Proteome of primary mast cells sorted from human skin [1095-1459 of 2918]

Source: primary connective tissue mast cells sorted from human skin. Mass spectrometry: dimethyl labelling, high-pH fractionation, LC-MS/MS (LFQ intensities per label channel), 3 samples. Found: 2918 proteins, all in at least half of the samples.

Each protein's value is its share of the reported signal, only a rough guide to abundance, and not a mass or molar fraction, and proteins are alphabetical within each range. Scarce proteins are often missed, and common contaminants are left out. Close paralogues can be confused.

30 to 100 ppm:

| Gene name | Accession | Protein |
| --- | --- | --- |
| ABCE1 | P61221 | ATP-binding cassette sub-family E member 1 |
| ABCF1 | Q8NE71 | ATP-binding cassette sub-family F member 1 |
| ABHD16A | O95870 | Phosphatidylserine lipase ABHD16A |
| ABI1 | Q8IZP0 | Abl interactor 1 |
| ACAD8 | Q9UKU7 | Isobutyryl-CoA dehydrogenase, mitochondrial |
| ACIN1 | Q9UKV3 | Apoptotic chromatin condensation inducer in the nucleus |
| ACO1 | P21399 | Cytoplasmic aconitate hydratase |
| ACOT13 | Q9NPJ3 | Acyl-coenzyme A thioesterase 13 |
| ACP1 | P24666 | Low molecular weight phosphotyrosine protein phosphatase |
| ACSL3 | O95573 | Fatty acid CoA ligase Acsl3 |
| ACTL6A | O96019 | Actin-like protein 6A |
| ADAM10 | O14672 | Disintegrin and metalloproteinase domain-containing protein 10 |
| ADD1 | P35611 | Alpha-adducin |
| ADGRE2 | Q9UHX3 | Adhesion G protein-coupled receptor E2 |
| ADPRH | P54922 | ADP-ribosylhydrolase ARH1 |
| ADPRS | Q9NX46 | ADP-ribosylhydrolase ARH3 |
| ADSL | P30566 | Adenylosuccinate lyase |
| ADSS2 | P30520 | Adenylosuccinate synthetase isozyme 2 |
| AGK | Q53H12 | Acylglycerol kinase, mitochondrial |
| AGTRAP | Q6RW13 | Type-1 angiotensin II receptor-associated protein |
| ALDH5A1 | P51649 | Succinate-semialdehyde dehydrogenase, mitochondrial |
| ALDOC | P09972 | Fructose-bisphosphate aldolase C |
| ALYREF | Q86V81 | THO complex subunit 4 |
| ANP32B | Q92688 | Acidic leucine-rich nuclear phosphoprotein 32 family member B |
| AP2A2 | O94973 | AP-2 complex subunit alpha-2 |
| AP3D1 | O14617 | AP-3 complex subunit delta-1 |
| API5 | Q9BZZ5 | Apoptosis inhibitor 5 |
| APOBR | Q0VD83 | Apolipoprotein B receptor |
| ARAP1 | Q96P48 | Arf-GAP with Rho-GAP domain, ANK repeat and PH domain-containing protein 1 |
| ARFGEF1 | Q9Y6D6 | Brefeldin A-inhibited guanine nucleotide-exchange protein 1 |
| ARHGEF6 | Q15052 | Rho guanine nucleotide exchange factor 6 |
| ARRB2 | P32121 | Beta-arrestin-2 |
| ASMTL | O95671 | Probable bifunctional dTTP/UTP pyrophosphatase/methyltransferase protein |
| ATAD3A/ATAD3B | Q9NVI7 | ATPase family AAA domain-containing protein 3A |
| ATP5F1EP2/ATP5F1E | Q5VTU8 | ATP synthase subunit epsilon-like protein, mitochondrial |
| ATP6V0D1 | P61421 | V-type proton ATPase subunit d 1 |
| ATP6V1E1 | P36543 | V-type proton ATPase subunit E 1 |
| ATP6V1H | Q9UI12 | V-type proton ATPase subunit H |
| AZGP1 | P25311 | Zinc-alpha-2-glycoprotein |
| B4GALT1 | P15291 | Beta-1,4-galactosyltransferase 1 |
| BAX | Q07812 | Apoptosis regulator BAX |
| BLM | P54132 | RecQ-like DNA helicase BLM |
| BLMH | Q13867 | Bleomycin hydrolase |
| BOLA2 | Q9H3K6 | BolA-like protein 2 |
| BST1 | Q10588 | ADP-ribosyl cyclase/cyclic ADP-ribose hydrolase 2 |
| BZW1 | Q7L1Q6 | eIF5-mimic protein 2 |
| CAB39 | Q9Y376 | Calcium-binding protein 39 |
| CACYBP | Q9HB71 | Calcyclin-binding protein |
| CAD | P27708 | Multifunctional protein CAD |
| CAPRIN1 | Q14444 | Caprin-1 |
| CARS1 | P49589 | Cysteine--tRNA ligase, cytoplasmic |
| CCDC22 | O60826 | Coiled-coil domain-containing protein 22 |
| CCDC93 | Q567U6 | Coiled-coil domain-containing protein 93 |
| CCS | O14618 | Copper chaperone for superoxide dismutase |
| CD53 | P19397 | Leukocyte surface antigen CD53 |
| CD99 | P14209 | CD99 antigen |
| CELF2 | O95319 | CUGBP Elav-like family member 2 |
| CENPE | Q02224 | Centromere-associated protein E |
| CES1 | P23141 | Liver carboxylesterase 1 |
| CIRBP | K7ELT6 | Cold-inducible RNA-binding protein |
| CLIC2 | O15247 | Chloride intracellular channel protein 2 |
| CLIC4 | Q9Y696 | Chloride intracellular channel protein 4 |
| CLTB | P09497 | Clathrin light chain B |
| CNN2 | Q99439 | Calponin-2 |
| COPE | O14579 | Coatomer subunit epsilon |
| COPS5 | Q92905 | COP9 signalosome complex subunit 5 |
| COPS6 | Q7L5N1 | COP9 signalosome complex subunit 6 |
| COX6B1 | P14854 | Cytochrome c oxidase subunit 6B1 |
| CPM | P14384 | Carboxypeptidase M |
| CPSF6 | Q16630 | Cleavage and polyadenylation specificity factor subunit 6 |
| CPT2 | P23786 | Carnitine O-palmitoyltransferase 2, mitochondrial |
| CRAT | P43155 | Carnitine O-acetyltransferase |
| CRBN | Q96SW2 | Protein cereblon |
| CRKL | P46109 | Crk-like protein |
| CST7 | O76096 | Cystatin-F |
| CUL3 | Q13618 | Cullin-3 |
| CUL5 | Q93034 | Cullin-5 |
| CYB5A | P00167 | Cytochrome b5 |
| DDT/DDTL | P30046 | D-dopachrome decarboxylase |
| DDX42 | Q86XP3 | ATP-dependent RNA helicase DDX42 |
| DENND10/DENND10P1 | Q8TCE6 | DENN domain-containing protein 10 |
| DERA | Q9Y315 | Deoxyribose-phosphate aldolase |
| DHRS4/DHRS4L1 | Q9BTZ2 | Dehydrogenase/reductase SDR family member 4 |
| DNAJA2 | O60884 | DnaJ homolog subfamily A member 2 |
| DNAJC5 | Q9H3Z4 | DnaJ homolog subfamily C member 5 |
| DNAJC9 | Q8WXX5 | DnaJ homolog subfamily C member 9 |
| DNM1L | O00429 | Dynamin-1-like protein |
| DOCK5 | Q9H7D0 | Dedicator of cytokinesis protein 5 |
| DPM1 | O60762 | Dolichol-phosphate mannosyltransferase subunit 1 |
| DPM3 | Q9P2X0 | Dolichol-phosphate mannosyltransferase subunit 3 |
| DPP3 | Q9NY33 | Dipeptidyl peptidase 3 |
| DSP | P15924 | Desmoplakin |
| DTYMK | P23919 | Thymidylate kinase |
| DUSP3 | P51452 | Dual specificity protein phosphatase 3 |
| DUT | P33316 | Deoxyuridine 5'-triphosphate nucleotidohydrolase, mitochondrial |
| DYNC1LI1 | Q9Y6G9 | Cytoplasmic dynein 1 light intermediate chain 1 |
| EIF1 | P41567 | Eukaryotic translation initiation factor 1 |
| EIF3F | O00303 | Eukaryotic translation initiation factor 3 subunit F |
| EIF3H | O15372 | Eukaryotic translation initiation factor 3 subunit H |
| EIF3K | Q9UBQ5 | Eukaryotic translation initiation factor 3 subunit K |
| EIF4E | P06730 | Eukaryotic translation initiation factor 4E |
| EIF6 | P56537 | Eukaryotic translation initiation factor 6 |
| ELOC | Q15369 | Elongin-C |
| EMP3 | P54852 | Epithelial membrane protein 3 |
| EPB41L1 | Q9H4G0 | Band 4.1-like protein 1 |
| EPDR1 | Q9UM22 | Mammalian ependymin-related protein 1 |
| EPS15L1 | Q9UBC2 | Epidermal growth factor receptor substrate 15-like 1 |
| ERGIC1 | Q969X5 | Endoplasmic reticulum-Golgi intermediate compartment protein 1 |
| ERO1A | Q96HE7 | ERO1-like protein alpha |
| ETF1 | P62495 | Eukaryotic peptide chain release factor subunit 1 |
| EXOC1 | Q9NV70 | Exocyst complex component 1 |
| EXOC2 | Q96KP1 | Exocyst complex component 2 |
| EXOC3 | O60645 | Exocyst complex component 3 |
| EXOC4 | Q96A65 | Exocyst complex component 4 |
| EXOC5 | O00471 | Exocyst complex component 5 |
| EXOC7 | Q9UPT5 | Exocyst complex component 7 |
| FAM120A | Q9NZB2 | Constitutive coactivator of PPAR-gamma-like protein 1 |
| FAM98B | Q52LJ0 | Protein FAM98B |
| FIS1 | Q9Y3D6 | Mitochondrial fission 1 protein |
| FKBP5 | Q13451 | Peptidyl-prolyl cis-trans isomerase FKBP5 |
| FMNL1 | O95466 | Formin-like protein 1 |
| FN3KRP | Q9HA64 | Ketosamine-3-kinase |
| FUNDC2 | Q9BWH2 | FUN14 domain-containing protein 2 |
| FXR1 | P51114 | RNA-binding protein FXR1 |
| GAR1 | Q9NY12 | H/ACA ribonucleoprotein complex subunit 1 |
| GARS1 | P41250 | Glycine--tRNA ligase |
| GART | P22102 | Trifunctional purine biosynthetic protein adenosine-3 |
| GAS7 | O60861 | Growth arrest-specific protein 7 |
| GCN1 | Q92616 | Stalled ribosome sensor GCN1 |
| GET3 | O43681 | ATPase GET3 |
| GGCT | O75223 | Gamma-glutamylcyclotransferase |
| GHDC | Q8N2G8 | GH3 domain-containing protein |
| GLS | O94925 | Glutaminase kidney isoform, mitochondrial |
| GMPS | P49915 | GMP synthase [glutamine-hydrolyzing] |
| GNB4 | Q9HAV0 | Guanine nucleotide-binding protein subunit beta-4 |
| GOLGA3 | Q08378 | Golgin subfamily A member 3 |
| GOT1 | P17174 | Aspartate aminotransferase, cytoplasmic |
| GTF2I | P78347 | General transcription factor II-I |
| HAAO | P46952 | 3-hydroxyanthranilate 3,4-dioxygenase |
| HM13 | Q8TCT9 | Signal peptide peptidase |
| HMGCL | P35914 | Hydroxymethylglutaryl-CoA lyase, mitochondrial |
| HSDL2 | Q6YN16 | Hydroxysteroid dehydrogenase-like protein 2 |
| IAH1 | Q2TAA2 | Isoamyl acetate-hydrolyzing esterase 1 homolog |
| ICAM1 | P05362 | Intercellular adhesion molecule 1 |
| IDH3G | P51553 | Isocitrate dehydrogenase [NAD] subunit gamma, mitochondrial |
| IDUA | P35475 | Alpha-L-iduronidase |
| IGF2R | P11717 | Cation-independent mannose-6-phosphate receptor |
| IGHG4 | P01861 | Immunoglobulin heavy constant gamma 4 |
| IL16 | Q14005 | Pro-interleukin-16 |
| IMPDH2 | P12268 | Inosine-5'-monophosphate dehydrogenase 2 |
| INPP5D | Q92835 | Phosphatidylinositol 3,4,5-trisphosphate 5-phosphatase 1 |
| IPO7 | O95373 | Importin-7 |
| KANK2 | Q63ZY3 | KN motif and ankyrin repeat domain-containing protein 2 |
| KDSR | Q06136 | 3-ketodihydrosphingosine reductase |
| KGD4 | P82909 | Alpha-ketoglutarate dehydrogenase component 4 |
| KHDRBS1 | Q07666 | KH domain-containing, RNA-binding, signal transduction-associated protein 1 |
| KIF13B | Q9NQT8 | Kinesin-like protein KIF13B |
| KPNA4 | O00629 | Importin subunit alpha-3 |
| KRAS | P01116 | GTPase KRas |
| KYAT3 | Q6YP21 | Kynurenine--oxoglutarate transaminase 3 |
| LAMP2 | P13473 | Lysosome-associated membrane glycoprotein 2 |
| LAMTOR2 | Q9Y2Q5 | Ragulator complex protein LAMTOR2 |
| LAMTOR5 | O43504 | Ragulator complex protein LAMTOR5 |
| LARS1 | Q9P2J5 | Leucine--tRNA ligase, cytoplasmic |
| LCP2 | Q13094 | Lymphocyte cytosolic protein 2 |
| LETM1 | O95202 | Mitochondrial proton/calcium exchanger protein |
| LRRC47 | Q8N1G4 | Leucine-rich repeat-containing protein 47 |
| LSM3 | P62310 | U6 snRNA-associated Sm-like protein LSm3 |
| LSM6 | P62312 | U6 snRNA-associated Sm-like protein LSm6 |
| LSM8 | O95777 | U6 snRNA-associated Sm-like protein LSm8 |
| LTA4H | P09960 | Leukotriene A-4 hydrolase |
| M6PR | P20645 | Cation-dependent mannose-6-phosphate receptor |
| MACROH2A2 | Q9P0M6 | Core histone macro-H2A.2 |
| MANF | P55145 | Mesencephalic astrocyte-derived neurotrophic factor |
| MAPK14 | Q16539 | Mitogen-activated protein kinase 14 |
| MARCKS | P29966 | Myristoylated alanine-rich C-kinase substrate |
| MAT2B | Q9NZL9 | Methionine adenosyltransferase 2 subunit beta |
| ME2 | P23368 | NAD-dependent malic enzyme, mitochondrial |
| MIF | P14174 | Macrophage migration inhibitory factor |
| MLPH | Q9BV36 | Melanophilin |
| MOB1A/MOB1B | Q9H8S9 | MOB kinase activator 1A |
| MRGPRX2 | Q96LB1 | Mas-related G-protein coupled receptor member X2 |
| MTA2 | O94776 | Metastasis-associated protein MTA2 |
| MTDH | Q86UE4 | Protein LYRIC |
| MYL1 | P05976 | Myosin light chain 1/3, skeletal muscle isoform |
| MYO1C | O00159 | Unconventional myosin-Ic |
| MYO1F | O00160 | Unconventional myosin-If |
| NAA15 | Q9BXJ9 | N-alpha-acetyltransferase 15, NatA auxiliary subunit |
| NAE1 | Q13564 | NEDD8-activating enzyme E1 regulatory subunit |
| NAGLU | P54802 | Alpha-N-acetylglucosaminidase |
| NANS | Q9NR45 | N-acetylneuraminate-9-phosphate synthase |
| NASP | P49321 | Nuclear autoantigenic sperm protein |
| NAXE | Q8NCW5 | NAD(P)H-hydrate epimerase |
| NCKAP1 | Q9Y2A7 | Nck-associated protein 1 |
| NCSTN | Q92542 | Nicastrin |
| NDUFA5 | Q16718 | NADH dehydrogenase [ubiquinone] 1 alpha subcomplex subunit 5 |
| NDUFS3 | O75489 | NADH dehydrogenase [ubiquinone] iron-sulfur protein 3, mitochondrial |
| NDUFV1 | P49821 | NADH dehydrogenase [ubiquinone] flavoprotein 1, mitochondrial |
| NDUFV2 | P19404 | NADH dehydrogenase [ubiquinone] flavoprotein 2, mitochondrial |
| NEK9 | Q8TD19 | Serine/threonine-protein kinase Nek9 |
| NFKB1 | P19838 | Nuclear factor NF-kappa-B p105 subunit |
| NHLRC3 | Q5JS37 | NHL repeat-containing protein 3 |
| NIBAN1 | Q9BZQ8 | Protein Niban 1 |
| NID1 | P14543 | Nidogen-1 |
| NIF3L1 | Q9GZT8 | NIF3-like protein 1 |
| NIT2 | Q9NQR4 | Omega-amidase NIT2 |
| NMT1 | P30419 | Glycylpeptide N-tetradecanoyltransferase 1 |
| NOMO1 | Q15155 | BOS complex subunit NOMO1 |
| NPLOC4 | Q8TAT6 | Nuclear protein localization protein 4 homolog |
| NUDC | Q9Y266 | Nuclear migration protein nudC |
| NUDT5 | Q9UKK9 | ADP-sugar pyrophosphatase |
| NUP205 | Q92621 | Nuclear pore complex protein Nup205 |
| NUP50 | Q9UKX7 | Nuclear pore complex protein Nup50 |
| NUTF2 | P61970 | Nuclear transport factor 2 |
| OPTN | Q96CV9 | Optineurin |
| OXCT1 | P55809 | Succinyl-CoA:3-ketoacid coenzyme A transferase 1, mitochondrial |
| PAICS | P22234 | Bifunctional phosphoribosylaminoimidazole carboxylase/phosphoribosylaminoimidazole succinocarboxamide synthetase |
| PAK1 | Q13153 | Serine/threonine-protein kinase PAK 1 |
| PALM2AKAP2 | Q9Y2D5 | PALM2-AKAP2 fusion protein |
| PANK4 | Q9NVE7 | 4'-phosphopantetheine phosphatase |
| PBDC1 | Q9BVG4 | Protein PBDC1 |
| PDCD10 | Q9BUL8 | Programmed cell death protein 10 |
| PDCD6 | O75340 | Programmed cell death protein 6 |
| PDPR | Q8NCN5 | Pyruvate dehydrogenase phosphatase regulatory subunit, mitochondrial |
| PDXK | O00764 | Pyridoxal kinase |
| PFDN2 | Q9UHV9 | Prefoldin subunit 2 |
| PFKL | P17858 | ATP-dependent 6-phosphofructokinase, liver type |
| PGAM5 | Q96HS1 | Serine/threonine-protein phosphatase PGAM5, mitochondrial |
| PGLS | O95336 | 6-phosphogluconolactonase |
| PGRMC1 | O00264 | Membrane-associated progesterone receptor component 1 |
| PHPT1 | Q9NRX4 | 14 kDa phosphohistidine phosphatase |
| PIK3CG | P48736 | Phosphatidylinositol 4,5-bisphosphate 3-kinase catalytic subunit gamma isoform |
| PIK3R1 | P27986 | Phosphatidylinositol 3-kinase regulatory subunit alpha |
| PIP4P1 | Q86T03 | Type 1 phosphatidylinositol 4,5-bisphosphate 4-phosphatase |
| PIP4P2 | Q8N4L2 | Type 2 phosphatidylinositol 4,5-bisphosphate 4-phosphatase |
| PLAA | Q9Y263 | Phospholipase A-2-activating protein |
| PLCB2 | Q00722 | 1-phosphatidylinositol 4,5-bisphosphate phosphodiesterase beta-2 |
| PLCH1 | Q4KWH8 | 1-phosphatidylinositol 4,5-bisphosphate phosphodiesterase eta-1 |
| PPIL1 | Q9Y3C6 | Peptidyl-prolyl cis-trans isomerase-like 1 |
| PPM1G | O15355 | Protein phosphatase 1G |
| PPP1CB | P62140 | Serine/threonine-protein phosphatase PP1-beta catalytic subunit |
| PPP1CC | P36873 | Serine/threonine-protein phosphatase PP1-gamma catalytic subunit |
| PPP6R1 | Q9UPN7 | Serine/threonine-protein phosphatase 6 regulatory subunit 1 |
| PPT1 | P50897 | Palmitoyl-protein thioesterase 1 |
| PRDX4 | Q13162 | Peroxiredoxin-4 |
| PRKAG1 | P54619 | 5'-AMP-activated protein kinase subunit gamma-1 |
| PRKG2 | Q13237 | cGMP-dependent protein kinase 2 |
| PRPSAP2 | O60256 | Phosphoribosyl pyrophosphate synthase-associated protein 2 |
| PSMB9 | P28065 | Proteasome subunit beta type-9 |
| PSMC1 | P62191 | 26S proteasome regulatory subunit 4 |
| PSMD10 | O75832 | 26S proteasome non-ATPase regulatory subunit 10 |
| PSMD12 | O00232 | 26S proteasome non-ATPase regulatory subunit 12 |
| PSMD14 | O00487 | 26S proteasome non-ATPase regulatory subunit 14 |
| PSMD6 | Q15008 | 26S proteasome non-ATPase regulatory subunit 6 |
| PSMD8 | P48556 | 26S proteasome non-ATPase regulatory subunit 8 |
| PTPN23 | Q9H3S7 | Tyrosine-protein phosphatase non-receptor type 23 |
| RAB1B | Q9H0U4 | Ras-related protein Rab-1B |
| RAB22A | Q9UL26 | Ras-related protein Rab-22A |
| RAB34 | Q9BZG1 | Ras-related protein Rab-34 |
| RAB3GAP2 | Q9H2M9 | Rab3 GTPase-activating protein non-catalytic subunit |
| RAB5B | P61020 | Ras-related protein Rab-5B |
| RANBP2 | P49792 | E3 SUMO-protein ligase RanBP2 |
| RANGAP1 | P46060 | Ran GTPase-activating protein 1 |
| RAP1GDS1 | P52306 | Rap1 GTPase-GDP dissociation stimulator 1 |
| RAP2B | P61225 | Ras-related protein Rap-2b |
| RASAL3 | Q86YV0 | RAS protein activator like-3 |
| RBM25 | P49756 | RNA-binding protein 25 |
| RDH14 | Q9HBH5 | Retinol dehydrogenase 14 |
| ROCK1 | Q13464 | Rho-associated protein kinase 1 |
| ROCK2 | O75116 | Rho-associated protein kinase 2 |
| RP2 | O75695 | Protein XRP2 |
| RPA2 | P15927 | Replication protein A 32 kDa subunit |
| RPA3 | P35244 | Replication protein A 14 kDa subunit |
| RPL19 | P84098 | Large ribosomal subunit protein eL19 |
| RPL24 | P83731 | Large ribosomal subunit protein eL24 |
| RPRD1B | Q9NQG5 | Regulation of nuclear pre-mRNA domain-containing protein 1B |
| RPS21 | P63220 | Small ribosomal subunit protein eS21 |
| RPS24 | P62847 | Small ribosomal subunit protein eS24 |
| RTRAF | Q9Y224 | RNA transcription, translation and transport factor protein |
| SAFB | Q15424 | Scaffold attachment factor B1 |
| SARNP | P82979 | SAP domain-containing ribonucleoprotein |
| SART3 | Q15020 | Spliceosome associated factor 3, U4/U6 recycling protein |
| SBDS | Q9Y3A5 | Ribosome maturation protein SBDS |
| SCAMP2 | O15127 | Secretory carrier-associated membrane protein 2 |
| SCARB2 | Q14108 | Lysosome membrane protein 2 |
| SCP2 | P22307 | Sterol carrier protein 2 |
| SDCBP | O00560 | Syntenin-1 |
| SEC11A | P67812 | Signal peptidase complex catalytic subunit SEC11A |
| SELENOH | Q8IZQ5 | Selenoprotein H |
| SERPINC1 | P01008 | Antithrombin-III |
| SH3GLB1 | Q9Y371 | Endophilin-B1 |
| SIGLEC8 | Q9NYZ4 | Sialic acid-binding Ig-like lectin 8 |
| SIN3A | Q96ST3 | Paired amphipathic helix protein Sin3a |
| SKP1 | P63208 | S-phase kinase-associated protein 1 |
| SLC25A4 | P12235 | ADP/ATP translocase 1 |
| SLC35A4 | L0R6Q1 | SLC35A4 upstream open reading frame protein |
| SLC44A2 | Q8IWA5 | Choline transporter-like protein 2 |
| SNRPA | P09012 | U1 small nuclear ribonucleoprotein A |
| SNRPA1 | P09661 | U2 small nuclear ribonucleoprotein A' |
| SNRPB/SNRPN | P14678 | Small nuclear ribonucleoprotein-associated proteins B and B' |
| SNX3 | O60493 | Sorting nexin-3 |
| SPCS2 | Q15005 | Signal peptidase complex subunit 2 |
| SPCS3 | P61009 | Signal peptidase complex subunit 3 |
| SPECC1 | Q5M775 | Cytospin-B |
| SRCAP | Q6ZRS2 | Helicase SRCAP |
| SRP14 | P37108 | Signal recognition particle 14 kDa protein |
| SRP9 | P49458 | Signal recognition particle 9 kDa protein |
| SRPRB | Q9Y5M8 | Signal recognition particle receptor subunit beta |
| SRSF10/SRSF12 | O75494 | Serine/arginine-rich splicing factor 10 |
| SRSF2 | Q01130 | Serine/arginine-rich splicing factor 2 |
| SRSF9 | Q13242 | Serine/arginine-rich splicing factor 9 |
| STAT1 | P42224 | Signal transducer and activator of transcription 1-alpha/beta |
| STK38L | Q9Y2H1 | Serine/threonine-protein kinase 38-like |
| STT3B | Q8TCJ2 | Dolichyl-diphosphooligosaccharide--protein glycosyltransferase subunit STT3B |
| STX4 | Q12846 | Syntaxin-4 |
| STXBP3 | O00186 | Syntaxin-binding protein 3 |
| TAOK3 | Q9H2K8 | Serine/threonine-protein kinase TAO3 |
| TARDBP | Q13148 | TAR DNA-binding protein 43 |
| TBC1D9B | Q66K14 | TBC1 domain family member 9B |
| TBCB | Q99426 | Tubulin-folding cofactor B |
| TESC | Q96BS2 | Calcineurin B homologous protein 3 |
| THYN1 | Q9P016 | Thymocyte nuclear protein 1 |
| TIMM9 | Q9Y5J7 | Mitochondrial import inner membrane translocase subunit Tim9 |
| TM9SF2 | Q99805 | Transmembrane 9 superfamily member 2 |
| TMBIM1 | Q969X1 | Protein lifeguard 3 |
| TMED4 | Q7Z7H5 | Transmembrane emp24 domain-containing protein 4 |
| TMEM205 | Q6UW68 | Transmembrane protein 205 |
| TMEM33 | P57088 | Transmembrane protein 33 |
| TMX3 | Q96JJ7 | Protein disulfide-isomerase TMX3 |
| TMX4 | Q9H1E5 | Thioredoxin-related transmembrane protein 4 |
| TNIK | Q9UKE5 | TRAF2 and NCK-interacting protein kinase |
| TOP2B | Q02880 | DNA topoisomerase 2-beta |
| TP53I11 | E9PIK4 | Tumor protein p53-inducible protein 11 |
| TPPP3 | Q9BW30 | Tubulin polymerization-promoting protein family member 3 |
| TRIM23 | P36406 | E3 ubiquitin-protein ligase TRIM23 |
| TRRAP | Q9Y4A5 | Transformation/transcription domain-associated protein |
| TSG101 | Q99816 | Tumor susceptibility gene 101 protein |
| TSTD1 | Q8NFU3 | Thiosulfate:glutathione sulfurtransferase |
| TUBB3 | Q13509 | Tubulin beta-3 chain |
| TXNDC12 | O95881 | Thioredoxin domain-containing protein 12 |
| TXNDC17 | Q9BRA2 | Thioredoxin domain-containing protein 17 |
| U2AF1 | Q01081 | Splicing factor U2AF 35 kDa subunit |
| UAP1L1 | Q3KQV9 | UDP-N-acetylhexosamine pyrophosphorylase-like protein 1 |
| UBA3 | Q8TBC4 | NEDD8-activating enzyme E1 catalytic subunit |
| UBA7 | P41226 | Ubiquitin-like modifier-activating enzyme 7 |
| UBLCP1 | Q8WVY7 | Ubiquitin-like domain-containing CTD phosphatase 1 |
| UCHL5 | Q9Y5K5 | Ubiquitin carboxyl-terminal hydrolase isozyme L5 |
| UFC1 | Q9Y3C8 | Ubiquitin-fold modifier-conjugating enzyme 1 |
| UFM1 | P61960 | Ubiquitin-fold modifier 1 |
| UPF1 | Q92900 | Regulator of nonsense transcripts 1 |
| USP14 | P54578 | Ubiquitin carboxyl-terminal hydrolase 14 |
| USP47 | Q96K76 | Ubiquitin carboxyl-terminal hydrolase 47 |
| VAMP7 | P51809 | Vesicle-associated membrane protein 7 |
| VAPB | O95292 | Vesicle-associated membrane protein-associated protein B/C |
| VPS11 | Q9H270 | Vacuolar protein sorting-associated protein 11 homolog |
| VPS52 | Q8N1B4 | Vacuolar protein sorting-associated protein 52 homolog |
| WARS1 | P23381 | Tryptophan--tRNA ligase, cytoplasmic |
| WASF2 | Q9Y6W5 | Actin-binding protein WASF2 |
| WASH3P/WASH2P/WASHC1 | C4AMC7 | Putative WAS protein family homolog 3 |
| WASHC5 | Q12768 | WASH complex subunit 5 |
| WDR44 | Q5JSH3 | WD repeat-containing protein 44 |
| WDR82 | Q6UXN9 | WD repeat-containing protein 82 |
| YKT6 | O15498 | Synaptobrevin homolog YKT6 |
| ZNF207 | O43670 | BUB3-interacting and GLEBS motif-containing protein ZNF207 |
| ZNF267 | Q14586 | Zinc finger protein 267 |